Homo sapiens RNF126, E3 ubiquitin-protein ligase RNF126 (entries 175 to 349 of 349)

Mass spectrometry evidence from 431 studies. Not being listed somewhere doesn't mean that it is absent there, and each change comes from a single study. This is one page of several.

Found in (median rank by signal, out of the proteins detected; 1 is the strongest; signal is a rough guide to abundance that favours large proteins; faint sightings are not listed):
MCF10A cells; #3900 of 8300 (2 studies, 3400 to 4400)
peripheral blood AML blasts; #3200 of 5500 (1 study)
SW620 cells; #3500 of 6500 (3 studies, 1700 to 4600)
SK-MEL-147 cells; #3800 of 8000 (1 study)
interventricular septum; #3200 of 5400 (1 study)
colon organoids; #3700 of 7500 (1 study)
OV81.2 cells; #3700 of 7200 (1 study)
ML-2 cells; #3300 of 5800 (1 study)
WaGa cells (Homo sapiens with Merkel cell polyomavirus); #2800 of 4000 (1 study)
Panc-1 cells; #3800 of 7500 (4 studies, 2400 to 4600)
lentoid bodies; #4100 of 8700 (1 study)
NCI-H2030 cells; #3300 of 5600 (2 studies, 3200 to 3500)
ME-1 cells; #3400 of 5800 (1 study)
CD34+ hematopoietic stem/progenitor cells; #3700 of 7000 (1 study)
dental pulp stem cells; #2900 of 4400 (1 study)
GSC456 glioblastoma stem cells; #3700 of 7000 (1 study)
brain microvascular endothelial cells; #3100 of 4900 (5 studies, 2500 to 3500)
umbilical vein endothelial cells; #3400 of 5900 (2 studies, 3300 to 3500)
skin organoid epidermis; #3700 of 7100 (1 study)
A431 cells; #4000 of 8000 (2 studies, 3600 to 4400)
cultured cancer cells; #4100 of 8300 (1 study)
peripheral blood leukemia cells; #3400 of 5600 (3 studies, 2900 to 3700)
Ewing sarcoma cells; #3800 of 7300 (1 study)
Ramos cells; #3300 of 5400 (2 studies, 2500 to 4100)
PC-3 cells; #3800 of 7200 (4 studies, 2300 to 4700)
OE33 cells; #3300 of 5500 (1 study)
H441 cells; #4000 of 7700 (2 studies, 3300 to 4700)
HaCaT cells; #4300 of 9000 (2 studies, 4000 to 4600)
iPSC-derived myoblasts; #3400 of 5700 (1 study)
THP-1 macrophages; #3400 of 5500 (2 studies)
A-498 cells; #3300 of 5300 (2 studies, 2300 to 4400)
cerebral organoids; #3800 of 6800 (2 studies, 3000 to 4600)
iPSC-derived neurons; #4000 of 7500 (2 studies, 3000 to 4900)
AML blasts; #3500 of 5800 (2 studies, 2800 to 4100)
Caco-2 cells (Homo sapiens with Severe acute respiratory syndrome coronavirus 2); #3200 of 4700 (2 studies, 3100 to 3200)
melanoma cells; #3600 of 6100 (2 studies, 3300 to 3900)
MEG-01 cells; #3900 of 7300 (2 studies, 3900 to 4000)
A549 cells; #3800 of 6900 (10 studies, middle half 3300 to 3900)
22Rv1 cells; #3600 of 5900 (4 studies, 920 to 4600)
HPAF-II cells; #3300 of 4900 (1 study)
SH-SY5Y cells; #4000 of 7500 (9 studies, middle half 3300 to 5100)
THP-1 cells; #3600 of 6100 (6 studies, 3300 to 4000)
brain organoids (Homo sapiens with Oropouche virus); #3400 of 5200 (1 study)
organotypic epidermis; #3800 of 6700 (1 study)
granulosa cells; #3600 of 5700 (1 study)
OVCAR-8 cells; #3700 of 6300 (2 studies, 3500 to 4000)
intestinal organoid monolayers (Homo sapiens with microbial community); #3800 of 6300 (1 study)
Mono-Mac-6 cells; #3600 of 6000 (1 study)
NCI-H1975 cells; #4200 of 7900 (1 study)
prostate cancer cells; #4600 of 9600 (1 study)
vertebra; #3600 of 5700 (1 study)
HMy2.C1R cells; #4200 of 7700 (1 study)
HepG2 cells; #4100 of 7500 (8 studies, middle half 3500 to 4300)
MOLM-13 cells; #4200 of 7600 (2 studies, 2700 to 5600)
induced neurons; #4500 of 8700 (2 studies, 3200 to 5800)
MIA PaCa-2 cells; #3500 of 5200 (5 studies, 2500 to 4400)
entorhinal cortex; #3300 of 4800 (1 study)
H4 cells; #3500 of 5100 (1 study)
SNU-C5 cells (Homo sapiens with Escherichia coli); #4600 of 9100 (1 study)
U2OS cells; #4200 of 7400 (7 studies, 2600 to 4900)
ovarian tumor; #4300 of 7700 (2 studies, 4200 to 4300)
NCI-H292 cells; #3800 of 6000 (1 study)
embryoid bodies; #4600 of 8900 (1 study)
enteroids; #3900 of 6300 (1 study)
SU.86.86 cells; #4400 of 7900 (1 study)
tumor pericytes; #3700 of 5600 (1 study)
KYSE-270 cells; #4500 of 8300 (1 study)
ovarian clear cell carcinoma cells; #3900 of 6100 (1 study)
embryonic stem cells; #4500 of 8100 (4 studies, 1400 to 6200)
PSN1 cells; #4800 of 8900 (1 study)
hippocampal graft (Homo sapiens with Mus musculus); #4400 of 7600 (1 study)
SW480 cells; #4600 of 8200 (2 studies, 4500 to 4700)
U1 cells (Homo sapiens with Human immunodeficiency virus 1); #4100 of 6400 (1 study)
CD8+ CAR-T cells; #4100 of 6400 (1 study)
bone marrow mesenchymal stromal cells; #3900 of 5800 (1 study)
Flp-In 293 cells; #4500 of 7700 (1 study)
SNU-C5 cells; #4600 of 8000 (1 study)
LS1034 cells; #4600 of 7900 (1 study)
MM6 cells; #4000 of 5900 (1 study)
head and neck squamous cell carcinoma tumor; #5000 of 9200 (1 study)
BLM cells; #4600 of 7700 (1 study)
TT cells; #4700 of 8100 (1 study)
transplanted colon organoids; #4300 of 6700 (1 study)
OCI-Ly1 cells; #4700 of 7900 (1 study)
telencephalic organoids; #4100 of 5900 (1 study)
OVCAR-3 cells; #5000 of 8700 (2 studies, 4600 to 5400)
iPSC-derived midbrain progenitor cells; #4400 of 6700 (1 study)
GAMG cells; #4700 of 7400 (1 study)
KM12 cells; #4500 of 6700 (1 study)
TEX cells; #4500 of 6800 (1 study)
MDA-MB-468 cells; #5700 of 11000 (1 study)
iPSC-derived cardiac cells; #4600 of 6800 (1 study)
RC-K8 cells; #4900 of 7800 (1 study)
articular chondrocytes; #4800 of 7200 (1 study)
HT-1080 cells; #5200 of 8200 (3 studies, 2700 to 5700)
WM239A cells; #5000 of 7200 (1 study)
A549 cells (Homo sapiens with Influenza A virus); #5800 of 8800 (2 studies, 5500 to 6000)
foreskin fibroblasts; #6000 of 9000 (1 study)

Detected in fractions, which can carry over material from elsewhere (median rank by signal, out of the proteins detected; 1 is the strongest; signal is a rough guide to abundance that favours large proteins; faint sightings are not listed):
MDA-MB-231 cells, membranes; #700 of 4300 (1 study)
neuroblastoma xenograft, plasma membrane; #820 of 4500 (1 study)
frontal cortex, sarkosyl-insoluble fraction; #570 of 2100 (1 study)
NGP cells, plasma membrane; #1500 of 5500 (1 study)

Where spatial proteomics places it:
cytosol; U2OS cells, NCI-H2009 cells, SGBS adipocytes, SGBS preadipocytes, iNeurons, A549 cells

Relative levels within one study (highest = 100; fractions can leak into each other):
haematopoietic and lymphoid cancer cell lines 100, esophagus cancer cell lines 43, prostate cancer cell lines 42, large intestine cancer cell lines 39, down to biliary tract cancer cell lines 20
CAL-51 cells 100, SUM149PT cells 77, HCC38 cells 76, BT-20 cells 76, down to MCF7 cells 51
KG-1a cells 100, U-937 cells 96, OCI-AML5 cells 94, MV4-11 cells 88, down to MM6 cells 28
G-361 cells 100, A375 cells 82, SK-MEL-1 cells 68, SH-4 cells 54, down to SK-MEL-3 cells 34
CAL-33 cells 100, Jurkat cells 93, HEK293T cells 82, SK-N-AS cells 30
Hep3B cells 100, Huh7 cells 88, HepG2 cells 53, PLC/PRF/5 cells 52, down to SNU-387 cells 14
SK-MEL-147 cells 100, K562 cells 95, Jurkat cells 92, NCI-H1975 cells 86, down to MCF7 cells 22
AsPC-1 cells 100, MIA PaCa-2 cells 16, HPAC cells 10, PANC-1 cells 9, down to Panc 10.05 cells 2
Hep3B cells 100, Huh7 cells 89, HepG2 cells 53, PLC/PRF/5 cells 52, down to SNU-387 cells 14

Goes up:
IFNγ vs untreated [human HAP1 wild-type cells]: 1.9× (n=3)
Inflachromene (5 days) vs untreated [proliferative early-passage human IMR90 lung fibroblasts]: 2× (n=3)
passage 0 vs day 17 of differentiation [human induced pluripotent stem cells differentiated into keratinocytes in culture]: 1.5× (n=5)
HSV-1 (MOI 0.1, 5 days) vs mock infection [human iPSC-derived (KOLF2.1J) neurons differentiated for 21 days]: 1.8× (n=3)
HSV-1 (MOI 1, 5 days) vs mock infection [human iPSC-derived (KOLF2.1J) neurons differentiated for 21 days]: 1.8× (n=3)
CTL019 CAR-T cells (3 days) vs no CAR-T cells, non-targeting control [human JeKo-1 mantle cell lymphoma cells with CRISPR activation]: 1.5× (n=3)
chronic BRAF-inhibitor resistant vs parental, both DMSO-treated [human K029A melanoma cells]: 1.5× (n=3)
LNCaP prostate cancer cells vs benign RWPE-1 cells, both in MEM [human LNCaP prostate cancer cells vs human RWPE-1 benign prostate epithelial cells]: 2.5× (n=3)
DNMT3L knockout vs wild type [chromatin-enriched fraction of human H9 naive pluripotent stem cells]: 1.9× (n=3)
12 h after enzymatic dissociation vs undissociated monolayer [human induced pluripotent stem cell-derived retinal pigment epithelium monolayers]: 1.3× (n=3)
rosiglitazone vs DMSO (8 days) [in vitro differentiated human SGBS adipocytes]: 1.6× (n=3)
500 nM decitabine vs untreated [human SKOV3-IP1 ovarian cancer cells]: 1.8× (n=3)

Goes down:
4 Gy ionizing radiation vs unirradiated, both control siRNA [human A549 lung carcinoma cells]: 2.1× (n=3)
osteogenic induction for 14 days vs growth medium (day 0), control shRNA cells [human ASC/TERT1 adipose-derived mesenchymal stem cells carrying a control shRNA vector]: 1.6× (n=3)
E326K GCase overexpression vs empty vector [human Flp-In T-REx HEK293 cells inducibly expressing V5-FLAG-tagged GCase or empty vector]: 1.5× (n=2)
L444P GCase overexpression vs empty vector [human Flp-In T-REx HEK293 cells inducibly expressing V5-FLAG-tagged GCase or empty vector]: 1.5× (n=2)
ATP5MG-tFT expression vs no fusion protein [human HEK293 Flp-In T-REx cells]: quantified only in no fusion (n=4)
chronic heat stress 39 °C for 1 day vs 37 °C, wild type [human HEK293T cells]: 2.1× (n=3)
chronic heat stress 39 °C for 4 days vs 37 °C, wild type [human HEK293T cells]: 3.1× (n=3)
chronic heat stress 39 °C for 4 days vs 37 °C, Hsp90α knockout [human HEK293T cells]: 2.7× (n=3)
chronic heat stress 39 °C for 4 days vs 37 °C, Hsp90β knockout [human HEK293T cells]: 2.1× (n=3)
HK83 Δtle5 Δglh vs wild-type HK83, both with A. actinomycetemcomitans JP2 [immortalized human gingival keratinocyte HGEK-16 cells]: 3× (n=6)
elesclomol with CuCl2 vs vehicle (DMSO) [human HT-1080 fibrosarcoma cells]: 1.5× (n=3)
10 mM FAC with copper vs untreated [human Huh7 hepatoma cells]: 1.6× (n=4)
day 7 vs day 0 of differentiation [human imBMEP-A immortalized bone marrow erythroid progenitor cells]: 2.6× (n=8)
Ngn2-induced neurons (18 days) vs hiPSCs [human hiPSC-derived Ngn2-induced neurons vs human hiPSCs]: 3.1× (n=2)
day 6 vs day 0 of neuronal differentiation [H9 human embryonic stem cells differentiating into induced neurons by NGN2 induction]: 1.4× (n=2)
day 12 vs day 0 of neuronal differentiation [H9 human embryonic stem cells differentiating into induced neurons by NGN2 induction]: 1.5× (n=2)
day 60 vs day 5 of maturation, cTnC D65A mutant [human iPSC-derived cardiomyocytes]: quantified only in D65A day 5 (n=3)
day 17 of differentiation vs day 0 [human induced pluripotent stem cells differentiated into keratinocytes in culture]: 1.7× (n=5)
day 9 of differentiation vs day 0 iPSCs [human Ff-I01 iPSCs differentiated into hepatocyte-like cells in 2D culture]: 1.6× (n=3)
day 13 of differentiation vs day 0 iPSCs [human Ff-I01 iPSCs differentiated into hepatocyte-like cells in 2D culture]: 1.6× (n=3)
day 17 of differentiation vs day 0 iPSCs [human Ff-I01 iPSCs differentiated into hepatocyte-like cells in 2D culture]: 2.1× (n=2)
basal-out suspension culture vs Matrigel culture, both in differentiation medium for 6 days [human jejunal enteroids derived from adult stem cells]: 2.1× (n=4)
tamoxifen-resistant (TAMR) cells with 4-hydroxytamoxifen vs parental cells in normal medium [human MCF7 breast cancer cells]: 1.6× (n=3)
BCL2 inhibitor (72 h) vs DMSO [human high-grade serous ovarian cancer cells]: quantified only in DMSO (n=3)
day 8 vs day 0 of neuronal induction, 2D culture [human ReNcell neural stem cells differentiated into neurons]: 1.7× (n=2)
day 18 vs day 0 of neuronal induction, 2D culture [human ReNcell neural stem cells differentiated into neurons]: 1.6× (n=2)
day 18 vs day 0 of neuronal induction, 3D culture [human ReNcell neural stem cells differentiated into neurons]: 1.5× (n=2)
10 µM TBBPA vs DMSO (8 days) [in vitro differentiated human SGBS adipocytes]: 1.5× (n=4)
10 µM TCBPA vs DMSO (8 days) [in vitro differentiated human SGBS adipocytes]: 1.9× (n=4)

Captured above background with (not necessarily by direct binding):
RPN11-tag pull-down vs untagged wild-type control, both crosslinked [streptavidin pull-downs from human HCT116 cells]: 6.2× (n=2)
wild-type iRhom2-3xHA pull-down vs GFP control [anti-HA immunoprecipitates from human HEK293 cells stably expressing GFP or HA-tagged mouse iRhom2]: 2.6× (n=3)
FLAG-POLR3B wild type pull-down vs empty FLAG vector, both with riluzole [anti-FLAG pull-downs from human HEK293 cells transfected with FLAG-tagged constructs]: quantified only in WT riluzole (n=3)
FLAG-POLR3B R103H pull-down vs empty FLAG vector, both with riluzole [anti-FLAG pull-downs from human HEK293 cells transfected with FLAG-tagged constructs]: quantified only in R103H riluzole (n=3)
1 uM Rabazi probe vs 1 uM rabeprazole without azide [probe-labelling pull-downs from human HEK293 MSR cells]: 3.1× (n=3)
10 uM Rabazi probe vs 10 uM rabeprazole without azide [probe-labelling pull-downs from human HEK293 MSR cells]: 9.4× (n=3)
TwinStrep-AMPK alpha1 pull-down vs vector control pull-down [Strep affinity pull-downs from human HEK293T cells]: quantified only in AMPK alpha1 bait (n=3)
ubiquitin pull-down vs empty beads [Strep-Tactin pull-downs from human HEK293T cell lysate]: 1200× (n=3)
Strep-tagged ubiquitin pull-down vs empty beads [Strep-Tactin pull-downs from human HEK293T whole cell extract]: 53× (n=3)
GFP-TRIB2 pull-down vs GFP alone [anti-GFP pull-downs from human HEK293T cells transiently expressing GFP-fusion proteins]: quantified only in TRIB2 (n=3)
APEX2-HspB2 with equimolar HspB3 vs APEX2-NLS control [streptavidin pull-downs of biotinylated proteins from human HEK293T cells]: 2.3× (n=2)
GPER1-APEX2 proximity labelling vs APEX2-NES control [streptavidin pull-downs of biotinylated proteins from human HEK293T cells transiently expressing APEX2 fusion proteins]: 2.6× (n=3)
GPER1-APEX2 with estradiol vs APEX2-NES control [streptavidin pull-downs of biotinylated proteins from human HEK293T cells transiently expressing APEX2 fusion proteins]: 2.8× (n=3)
FLAG-TRAF7 WD40 pull-down vs empty FLAG vector, with Tri1 1-128-Strep co-expressed [anti-FLAG pull-downs from human HEK293T cells co-expressing Tri1 residues 1-128-Strep]: quantified only in WD40 bait, Tri1 1-128 (n=3)
HBc-HA pull-down vs empty vector control pull-down [anti-HA pull-downs from human HepG2-NTCP cells transfected with empty vector or HA-tagged hepatitis B virus core protein]: 15× (n=3)
mEGFP-SEC22B pull-down vs mEGFP alone pull-down [GFP-Trap pull-downs from lentivirally transduced human HUVECs]: quantified only in SEC22B-GFP (n=3)

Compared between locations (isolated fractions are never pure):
nucleus vs cytosol, resting cells [Homo sapiens CD4+ T cells]: 4.2× lower (n=3)
membrane/organelle fraction vs cytosol, resting cells [Homo sapiens CD4+ T cells]: 1.9× lower (n=3)
nucleus vs cytosol [human neural stem cells]: 1.8× lower (n=4)
PC3 vs 22RV1 cells, both vehicle controls in full medium [Homo sapiens]: 3.5× lower (n=2)

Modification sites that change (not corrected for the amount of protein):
S5 phosphorylation (Q9BV68): cisplatin for 24 h vs untreated, V5-CT45 cells [human OVCAR5 ovarian cancer cells]: 1.9× lower (n=4)
S5 phosphorylation (Q9BV68): LB-100 (4 µM, 12 h) vs untreated [human SW-480 colorectal adenocarcinoma cells]: 1.8× higher (n=4)